Proteus mirabilis sstT (Serine/threonine transporter SstT)

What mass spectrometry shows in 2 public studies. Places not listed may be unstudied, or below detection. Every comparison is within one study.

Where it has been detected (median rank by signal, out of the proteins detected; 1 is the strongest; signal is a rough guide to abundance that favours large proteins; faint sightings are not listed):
- biofilm (Proteus mirabilis with Escherichia coli) [#1300 of 5300 (1 study)]
- biofilm (Proteus mirabilis with Escherichia coli with Enterococcus faecalis) [#1600 of 5700 (1 study)]
- biofilm (Proteus mirabilis with Enterococcus faecalis) [#1600 of 5000 (1 study)]
- cultured cells [#1200 of 1700 (1 study)]